Title: Bacillus subtilis acoA, Acetoin:2,6-dichlorophenolindophenol oxidoreductase subunit alpha

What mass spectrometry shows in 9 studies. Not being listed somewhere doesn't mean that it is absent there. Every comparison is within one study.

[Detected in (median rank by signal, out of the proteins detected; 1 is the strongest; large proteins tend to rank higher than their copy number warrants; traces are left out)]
- spores and germinating cells; no. 280 of 1500 (1 study)
- spores; no. 320 of 1800 (1 study)
- cultured cells; no. 680 of 1600 (5 studies, 40 to 1200)

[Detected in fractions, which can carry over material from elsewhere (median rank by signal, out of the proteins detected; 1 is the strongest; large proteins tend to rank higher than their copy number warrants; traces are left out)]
- cultured cells, cytosol; no. 220 of 800 (1 study)

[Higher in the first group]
- transition phase vs late exponential phase, wild type — Bacillus subtilis 168 cells grown in LB — quantified only in WT transition (n=4)
- transition phase vs late exponential phase, ymcA deletion — Bacillus subtilis 168 cells grown in LB — quantified only in ΔymcA transition (n=4)
- transition phase vs late exponential phase, (p)ppGpp0 mutant — Bacillus subtilis 168 cells grown in LB — quantified only in ppGpp0 transition (n=4)
- 32 h vs 8 h of biofilm growth — pellicle biofilm of Bacillus subtilis NCIB 3610 — 30-fold (n=3)

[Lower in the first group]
- subtilin-induced IsaA production (2 h) vs non-induced — cytosolic fraction of Bacillus subtilis 168 carrying pRAG3::isaA grown in LB medium — 2.7-fold (n=3)
- subtilin-induced IsaA production (2 h) vs non-induced — crude membrane fraction of Bacillus subtilis 168 carrying pRAG3::isaA grown in LB medium — 2.3-fold (n=3)